## PE P-18:0_22:1

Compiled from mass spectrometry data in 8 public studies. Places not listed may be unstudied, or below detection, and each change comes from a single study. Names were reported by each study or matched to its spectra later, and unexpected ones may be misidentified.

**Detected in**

- brain (Mus musculus): 2 studies
- bone marrow-derived macrophages (Mus musculus): 2 studies
- HEK293 cells (Homo sapiens): 1 study
- superior frontal grey matter (Homo sapiens): 1 study
- superior frontal white matter (Homo sapiens): 1 study
- superior parietal grey matter (Homo sapiens): 1 study
- superior parietal white matter (Homo sapiens): 1 study
- U2OS cells (Homo sapiens): 1 study
- MCF-7 cells (Homo sapiens): 1 study
- A549 cells (Homo sapiens): 1 study
- eye (Mus musculus): 1 study
- liver (Mus musculus): 1 study

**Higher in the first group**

- bone marrow-derived macrophages from mice; LPS plus IFNγ vs untreated: 2.1-fold (n=4)

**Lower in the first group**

- bone marrow-derived macrophages from male C57BL/6J mice; acetylated LDL preload vs untreated: 2.2-fold (n=4)
- bone marrow-derived macrophages from C57BL/6J mice, IFNAR knockout; TLR4 ligand plus interferon-gamma vs untreated, in IFNAR knockout cells: 2.1-fold (n=4)
- postmortem superior frontal white matter of human brain; FTD with GRN mutation vs controls: 1.7-fold (n=6)